At2g01190 (Octicosapeptide/Phox/Bem1p family protein) in Arabidopsis thaliana

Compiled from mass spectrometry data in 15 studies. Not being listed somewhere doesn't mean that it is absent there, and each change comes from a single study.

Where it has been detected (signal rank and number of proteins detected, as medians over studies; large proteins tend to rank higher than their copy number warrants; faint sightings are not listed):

cultured cells [no. 1600 of 3500 (3 studies, 1000 to 2800)]
shoot [no. 2200 of 6100 (2 studies, 1500 to 3000)]
cell suspension culture [no. 2000 of 4800 (1 study)]
root [no. 2900 of 7600 (3 studies, 2600 to 4000)]
leaf epidermis (Arabidopsis thaliana with Fusarium graminearum) [no. 2100 of 3600 (1 study)]
seedling [no. 2600 of 5000 (5 studies, 2400 to 3100)]
leaf epidermis [no. 2600 of 3700 (1 study)]

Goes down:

96 h white light vs 0 h (etiolated) — whole seedlings of Arabidopsis thaliana Col-0 grown 3 days in the dark — 1.6x (n=3)
nitrogen starvation vs control with nitrogen — Arabidopsis thaliana Col-0 plants — 1.5x (n=4)

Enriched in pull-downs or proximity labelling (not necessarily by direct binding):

AHA-labelled click enrichment vs no-AHA control — click-enriched newly synthesized proteins from Arabidopsis thaliana seedlings — 2x (n=4)